NADK2, NAD kinase 2, mitochondrial in Homo sapiens [Q4G0N4] (entries 1 to 263 of 789)

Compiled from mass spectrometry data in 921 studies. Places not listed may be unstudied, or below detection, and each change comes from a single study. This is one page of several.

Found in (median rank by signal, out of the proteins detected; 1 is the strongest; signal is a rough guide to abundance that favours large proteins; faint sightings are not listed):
• hepatocytes	rank 170 of 3500 (7 studies, 140 to 350)
• liver	rank 220 of 4700 (21 studies, middle half 190 to 330)
• primary hepatocytes	rank 270 of 4900 (3 studies, 250 to 320)
• liver spheroids	rank 290 of 3700 (2 studies, 170 to 420)
• hepatocyte spheroids	rank 310 of 3200 (3 studies, 180 to 410)
• differentiated neural progenitor cells	rank 500 of 5900 (1 study)
• liver microtissues	rank 250 of 1300 (1 study)
• NCI-H929 cells	rank 660 of 8500 (1 study)
• 2-cell embryo	rank 570 of 6100 (1 study)
• differentiated neurons	rank 420 of 3200 (1 study)
• metastatic pancreatic ductal adenocarcinoma tumor	rank 620 of 7000 (1 study)
• skin-derived mast cells	rank 480 of 4100 (1 study)
• entorhinal cortex	rank 530 of 4800 (1 study)
• germinal vesicle oocytes	rank 600 of 6000 (1 study)
• occipital artery	rank 510 of 4200 (1 study)
• LNCaP cells	rank 620 of 6000 (7 studies, 64 to 1200)
• oocytes	rank 370 of 1900 (1 study)
• temporal artery	rank 560 of 4200 (1 study)
• lentoid bodies	rank 820 of 8700 (1 study)
• perirhinal cortex	rank 620 of 4900 (1 study)
• LGG275 astrocytoma cells	rank 660 of 5300 (1 study)
• CA1 region of hippocampus	rank 660 of 5300 (1 study)
• medulloblastoma tumor	rank 870 of 8300 (1 study)
• Hep3B2.1-7 cells	rank 770 of 6600 (1 study)
• medulla oblongata	rank 560 of 2900 (1 study)
• Huh7 cells (Homo sapiens with Severe acute respiratory syndrome coronavirus 2)	rank 820 of 5900 (2 studies, 780 to 850)
• Huh7 cells (Homo sapiens with MERS coronavirus)	rank 890 of 6900 (1 study)
• skin tumor	rank 870 of 6500 (1 study)
• hippocampal graft (Homo sapiens with Mus musculus)	rank 980 of 7600 (1 study)
• Huh7 cells (Homo sapiens with SARS coronavirus)	rank 900 of 6500 (1 study)
• KYSE-270 cells	rank 1000 of 8300 (1 study)
• HEK293A cells	rank 770 of 4400 (1 study)
• prefrontal cortex	rank 850 of 5100 (2 studies, 820 to 880)
• NCI-H660 cells	rank 1200 of 9500 (1 study)
• JJN-3 cells	rank 1100 of 8400 (1 study)
• Huh7 cells	rank 1100 of 7200 (11 studies, middle half 920 to 1200)
• brain	rank 860 of 4700 (5 studies, 500 to 1000)
• cortical organoids	rank 880 of 4900 (4 studies, 830 to 1000)
• proximal tubular epithelial cells	rank 1000 of 6400 (1 study)
• hepatocyte-like cells	rank 750 of 3300 (1 study)
• cerebral cortex	rank 970 of 5500 (5 studies, 780 to 1300)
• QBI-293 cells	rank 1100 of 7000 (1 study)
• jejunal enterocytes	rank 1100 of 6200 (1 study)
• hippocampus	rank 880 of 4200 (3 studies, 510 to 890)
• THP-1 cells (Homo sapiens with Semliki Forest virus)	rank 970 of 4900 (1 study)
• choroid plexus organoids	rank 1100 of 6300 (1 study)
• metastatic tumor	rank 630 of 2100 (1 study)
• AML cells	rank 1100 of 5800 (4 studies, 840 to 1600)
• iPSC-derived neural cells	rank 1300 of 8300 (1 study)
• BT-20 cells	rank 1100 of 6000 (2 studies, 770 to 1400)
• exocrine pancreas	rank 1100 of 5800 (2 studies, 770 to 1400)
• D283 Med cells	rank 1400 of 9600 (1 study)
• HepAD38 cells	rank 960 of 4400 (1 study)
• midbrain organoids	rank 970 of 4400 (2 studies, 960 to 980)
• myospheres	rank 730 of 2500 (1 study)
• Huh-7 Lunet cells	rank 760 of 2700 (1 study)
• NCI-H23 cells	rank 1100 of 5400 (2 studies, 850 to 1300)
• Flp-In T-REx 293 cells	rank 1300 of 8300 (1 study)
• medulloblastoma	rank 1300 of 7700 (2 studies, 840 to 1800)
• PSN1 cells	rank 1400 of 8900 (1 study)
• bone marrow mesenchymal stem cells	rank 1300 of 7100 (1 study)
• NCM460 cells	rank 560 of 1300 (1 study)
• substantia nigra	rank 1100 of 4800 (3 studies, 840 to 1500)
• HPAC cells	rank 970 of 4100 (2 studies, 940 to 990)
• intestine	rank 780 of 2600 (1 study)
• cerebellum	rank 960 of 3700 (4 studies, 720 to 1400)
• pancreas	rank 1100 of 4500 (5 studies, 1000 to 1800)
• liver metastasis	rank 1300 of 7000 (1 study)
• BT-474 cells	rank 1200 of 5800 (4 studies, 630 to 1800)
• olfactory bulb	rank 900 of 3000 (2 studies, 800 to 1000)
• acute myeloid leukemia cells	rank 1100 of 4300 (1 study)
• blastocyst	rank 1300 of 5800 (1 study)
• HBLAK cells	rank 830 of 2400 (1 study)
• SW1463 cells	rank 1600 of 8600 (1 study)
• NCI-H292 cells	rank 760 of 2000 (1 study)
• MCF7-TR cells	rank 950 of 3100 (1 study)
• frontal cortex	rank 1100 of 4100 (3 studies, 1000 to 1200)
• brainstem	rank 1100 of 4000 (1 study)
• Caco-2 cells	rank 1200 of 4500 (7 studies, 690 to 1700)
• adrenal gland	rank 1400 of 6300 (3 studies, 1300 to 1500)
• AML blasts	rank 1300 of 5800 (2 studies, 1200 to 1400)
• temporal lobe	rank 1100 of 3800 (1 study)
• cervical squamous cell carcinoma cells	rank 1400 of 6300 (1 study)
• 143B cells	rank 1200 of 4500 (1 study)
• premotor cortex	rank 1100 of 3700 (1 study)
• patient-derived glioblastoma cells	rank 1200 of 4100 (1 study)
• jejunal mucosa	rank 1500 of 6400 (1 study)
• cultured adipocytes	rank 1400 of 6000 (1 study)
• LS180 cells	rank 1900 of 11000 (1 study)
• dentate gyrus	rank 1300 of 4900 (1 study)
• valve interstitial cells	rank 1600 of 7600 (1 study)
• astrocytes	rank 1400 of 5600 (1 study)
• Hs 578T cells	rank 1400 of 5800 (1 study)
• amygdala	rank 790 of 1700 (1 study)
• 293T cells	rank 1700 of 7600 (1 study)
• osteoblasts	rank 1600 of 7100 (1 study)
• glioblastoma tumor	rank 1100 of 3100 (1 study)
• parietal cortex	rank 1200 of 3700 (1 study)
• N/TERT-1 keratinocytes	rank 1600 of 6900 (1 study)
• LM3 cells	rank 1400 of 5300 (1 study)
• 293T cells (Homo sapiens with Severe acute respiratory syndrome coronavirus 2)	rank 1700 of 7600 (1 study)
• white matter	rank 1100 of 3100 (4 studies, 840 to 1300)
• skeletal muscle	rank 1300 of 4200 (5 studies, 960 to 2500)
• LNCaP AI cells	rank 1600 of 6700 (1 study)
• SU.86.86 cells	rank 1800 of 7900 (1 study)
• Caco-2 cells (Homo sapiens with Severe acute respiratory syndrome coronavirus 2)	rank 1400 of 5100 (4 studies, 1100 to 1700)
• skin mast cells	rank 1100 of 2900 (1 study)
• peripheral blood leukocytes	rank 1300 of 4100 (1 study)
• peripheral blood leukemia cells	rank 1500 of 5600 (3 studies, 1400 to 1600)
• carotid atherosclerotic plaque	rank 1400 of 4400 (1 study)
• peripheral blood AML blasts	rank 1500 of 5500 (1 study)
• CHME3 cells	rank 1300 of 3800 (1 study)
• Purkinje cells	rank 1200 of 3400 (1 study)
• HL-60 cells	rank 1600 of 5700 (3 studies, 1500 to 2400)
• OV231 cells	rank 1800 of 7200 (1 study)
• OECM-1 cells	rank 1700 of 6700 (1 study)
• A375R cells	rank 1600 of 5600 (1 study)
• high-grade glioma	rank 1200 of 3500 (2 studies, 860 to 1600)
• kidney tubulointerstitium	rank 1700 of 6800 (1 study)
• urothelial tumor cells	rank 1300 of 3700 (1 study)
• H460 cells	rank 1700 of 6500 (1 study)
• U1 cells (Homo sapiens with Human immunodeficiency virus 1)	rank 1700 of 6400 (1 study)
• prostate tumor xenograft	rank 830 of 1500 (1 study)
• adipose tissue mast cells	rank 1200 of 3000 (1 study)
• PLB-985 cells	rank 1700 of 5900 (1 study)
• right atrium	rank 1600 of 5200 (2 studies, 1400 to 1700)
• CD34+ hematopoietic stem/progenitor cells	rank 1800 of 7000 (1 study)
• astrocytes (Homo sapiens with Human immunodeficiency virus 1 with Severe acute respiratory syndrome coronavirus 2)	rank 1600 of 5600 (1 study)
• iPSC-derived astrocytes (Homo sapiens with JC polyomavirus)	rank 1900 of 7600 (1 study)
• HepG2 cells	rank 1800 of 6400 (18 studies, middle half 1500 to 2200)
• gastric tumor tissue	rank 850 of 1500 (1 study)
• occipital cortex	rank 1400 of 3800 (1 study)
• hepatic stellate cells	rank 1800 of 6400 (1 study)
• adipocytes	rank 1200 of 3000 (1 study)
• endometrium	rank 1400 of 4000 (1 study)
• astrocytes (Homo sapiens with Severe acute respiratory syndrome coronavirus 2)	rank 1700 of 5600 (1 study)
• placenta	rank 1100 of 2500 (1 study)
• VCaP cells	rank 1800 of 6300 (2 studies, 1200 to 2300)
• mobilized peripheral blood CD34+ cells	rank 2100 of 8300 (1 study)
• hepatic progenitor cells	rank 1300 of 3400 (1 study)
• motor cortex	rank 1300 of 3000 (1 study)
• PEO1 cells	rank 1800 of 6300 (1 study)
• leukemic stem/progenitor cells	rank 2000 of 7800 (1 study)
• KMS-34 cells	rank 1600 of 4700 (1 study)
• seminal vesicle	rank 980 of 1800 (1 study)
• ReN-derived astrocytes	rank 1100 of 2300 (1 study)
• mammary xenograft tumor (Homo sapiens with Mus musculus)	rank 2100 of 8100 (1 study)
• cerebral organoids	rank 1800 of 5700 (8 studies, middle half 1500 to 2200)
• VL-17A cells	rank 1800 of 6100 (1 study)
• Capan-2 cells	rank 1700 of 4900 (1 study)
• T-REx-293 cells	rank 2000 of 7100 (2 studies, 1700 to 2200)
• kidney cortex	rank 1600 of 4600 (2 studies)
• MV4-11 cells	rank 1900 of 6300 (6 studies, 1500 to 3000)
• induced hepatocytes	rank 1800 of 5900 (1 study)
• B-ALL cells	rank 1000 of 1800 (1 study)
• patient-derived tumoroids	rank 2000 of 6600 (1 study)
• SNU-C5 cells (Homo sapiens with Escherichia coli)	rank 2300 of 9100 (1 study)
• GSC456 glioblastoma stem cells	rank 2000 of 7000 (1 study)
• appendix	rank 1100 of 2000 (1 study)
• pancreatic neuroendocrine neoplasm	rank 2000 of 7000 (1 study)
• prostate cancer cells	rank 1800 of 5500 (2 studies, 670 to 2900)
• left ventricle myocardium	rank 1300 of 2700 (2 studies)
• bone marrow leukemic blasts	rank 1100 of 2200 (1 study)
• breast	rank 1900 of 5900 (3 studies, 1500 to 3300)
• heart left ventricle	rank 2000 of 6800 (2 studies, 1900 to 2100)
• TEX cells	rank 2000 of 6800 (1 study)
• THP-1 cells	rank 1700 of 4800 (17 studies, middle half 1500 to 2300)
• MIA PaCa-2 cells	rank 1900 of 6100 (8 studies, middle half 1800 to 2300)
• OVSAHO cells	rank 1700 of 5000 (1 study)
• NALM-6 cells	rank 2200 of 8100 (1 study)
• SNU-C5 cells	rank 2200 of 8000 (1 study)
• AsPC-1 cells	rank 1800 of 5300 (2 studies, 1700 to 1900)
• sperm	rank 1800 of 5000 (4 studies, 1500 to 2800)
• peripheral blood mononuclear cells	rank 2000 of 6100 (4 studies, 1500 to 3400)
• exocrine pancreas parenchyma	rank 1200 of 2500 (1 study)
• Patu-T cells	rank 1300 of 2800 (1 study)
• LX-2 cells	rank 2200 of 7300 (2 studies, 1700 to 2600)
• pancreatic stroma	rank 1100 of 2000 (1 study)
• prostate cancer organoids	rank 2100 of 7100 (1 study)
• pancreatic islets	rank 1900 of 5800 (2 studies, 660 to 3200)
• left ventricle	rank 1900 of 5600 (4 studies, 1600 to 2200)
• urothelial tumoroids	rank 1600 of 3800 (1 study)
• SNU-423 cells	rank 2100 of 6600 (1 study)
• NCI-H1975 cells	rank 2300 of 7900 (1 study)
• HEK293 cells	rank 2100 of 6500 (40 studies, middle half 1800 to 2400)
• dorsolateral prefrontal cortex	rank 1400 of 2800 (1 study)
• KURAMOCHI cells	rank 1800 of 5100 (1 study)
• SF188 cells	rank 1400 of 2800 (1 study)
• Ramos cells	rank 2100 of 6700 (2 studies, 2000 to 2200)
• LP-1 cells	rank 2400 of 8100 (1 study)
• iPSC-derived neuronal cells	rank 2300 of 7600 (1 study)
• microglia	rank 2300 of 7200 (1 study)
• HK-2 cells (Homo sapiens with Severe acute respiratory syndrome coronavirus 2)	rank 1700 of 4300 (1 study)
• pancreatic cancer cells	rank 2100 of 6300 (3 studies, 1100 to 3000)
• gastric cancer cell lines	rank 2300 of 7500 (1 study)
• breast tumor	rank 1800 of 4400 (6 studies, 870 to 2800)
• 22Rv1 cells	rank 2100 of 6000 (4 studies, 460 to 2700)
• H4 cells	rank 1900 of 5100 (1 study)
• adrenal medulla	rank 1300 of 2400 (1 study)
• BT-549 cells	rank 2300 of 7000 (3 studies, 1300 to 3100)
• SUM159PT cells	rank 2000 of 5600 (5 studies, 1900 to 3300)
• osteosarcoma cells	rank 2300 of 7100 (1 study)
• NB4 cells	rank 2100 of 6000 (1 study)
• KG-1 cells	rank 2100 of 6000 (1 study)
• synovial membrane	rank 2300 of 7000 (1 study)
• glioma stem cells	rank 2200 of 6800 (2 studies, 1900 to 2500)
• kidney organoids	rank 1800 of 4200 (1 study)
• ME-1 cells	rank 2100 of 5800 (1 study)
• neurons	rank 2100 of 5800 (1 study)
• SW1990 cells	rank 2300 of 7000 (1 study)
• glioblastoma cells	rank 1900 of 4700 (4 studies, 720 to 3700)
• left atrium	rank 2000 of 5300 (1 study)
• H4 neuroglioma cells	rank 1600 of 3500 (1 study)
• kidney	rank 1600 of 3600 (6 studies, 1300 to 2700)
• double-positive cells	rank 2100 of 5800 (1 study)
• PNT1A cells	rank 2000 of 5300 (1 study)
• colon goblet cells	rank 2300 of 6800 (1 study)
• B cells	rank 1900 of 4900 (2 studies, 1900 to 2000)
• Ewing sarcoma xenograft tumors (Homo sapiens with Mus musculus)	rank 2100 of 5600 (1 study)
• A431 cells	rank 2500 of 7900 (3 studies, 1800 to 3500)
• PC-3 and PC-3M cells	rank 1400 of 2600 (1 study)
• DAOY cells	rank 2200 of 5900 (2 studies, 350 to 4000)
• SiHa cells (Homo sapiens with Human papillomavirus type 16)	rank 1800 of 3900 (1 study)
• neural progenitor cells	rank 2400 of 7300 (3 studies, 1800 to 4200)
• craniopharyngioma	rank 1700 of 3600 (1 study)
• UT-7 cells	rank 2200 of 5900 (1 study)
• bile duct	rank 1900 of 4600 (1 study)
• articular chondrocytes	rank 2400 of 7200 (1 study)
• keratinocytes	rank 2000 of 4900 (1 study)
• bone marrow plasma cells	rank 2000 of 4900 (2 studies, 1700 to 2300)
• A549 cells (Homo sapiens with Simian adenovirus Y25 with Severe acute respiratory syndrome coronavirus 2)	rank 2300 of 6400 (1 study)
• kidney tubules	rank 2000 of 5000 (1 study)
• OCI-AML3 cells	rank 1900 of 4300 (3 studies, 850 to 2300)
• jejunal enteroids	rank 2400 of 6700 (1 study)
• MEG-01 cells	rank 2500 of 7300 (2 studies, 2300 to 2600)
• pericytes	rank 2300 of 6500 (1 study)
• KG-1a cells	rank 2200 of 6000 (1 study)
• cultured cancer cells	rank 2600 of 8300 (1 study)
• HepaRG cells	rank 1400 of 2200 (3 studies, 1100 to 1500)
• heart	rank 1700 of 3500 (4 studies, 1000 to 2600)
• cancer cell lines	rank 2400 of 6900 (2 studies, 1900 to 3000)
• ML-2 cells	rank 2200 of 5800 (1 study)
• MCF10A cells	rank 2400 of 6800 (6 studies, 2200 to 2700)
• pancreatic tumor	rank 2700 of 8200 (2 studies, 2100 to 3200)
• HT-1080 cells	rank 2700 of 8200 (3 studies, 2200 to 3000)
• urinary bladder	rank 2000 of 4600 (1 study)
• MDA-MB-435 cells	rank 1300 of 2000 (1 study)
• prostate	rank 2000 of 4700 (2 studies, 1500 to 2500)
• SIG-M5 cells	rank 2300 of 5800 (1 study)
• iPSC-derived astrocytes	rank 2400 of 6800 (4 studies, 890 to 3300)
• kidney tubular epithelial cells	rank 2800 of 9200 (1 study)
• tumor	rank 2300 of 6200 (1 study)
• pericytes (Homo sapiens with Human immunodeficiency virus 1 with Severe acute respiratory syndrome coronavirus 2)	rank 2400 of 6500 (1 study)
• iPSC-derived microglia	rank 2100 of 4800 (4 studies, 1400 to 3200)
• iPSC-derived midbrain dopaminergic neurons	rank 2500 of 6800 (2 studies, 2400 to 2500)
• HMC3 cells	rank 2700 of 8100 (2 studies, 2200 to 3100)
• right ventricle myocardium	rank 1500 of 2600 (1 study)
• giant cell tumor of bone cells	rank 2500 of 7000 (1 study)
• COR-L24 cells	rank 2800 of 8500 (1 study)
• SCC61 cells	rank 1700 of 3300 (1 study)
• NCH82 cells	rank 1500 of 2600 (1 study)
• colorectal tumor	rank 2400 of 6100 (3 studies, 2200 to 3600)
• MFM223 and MDA-MB-231 cells	rank 2500 of 6900 (1 study)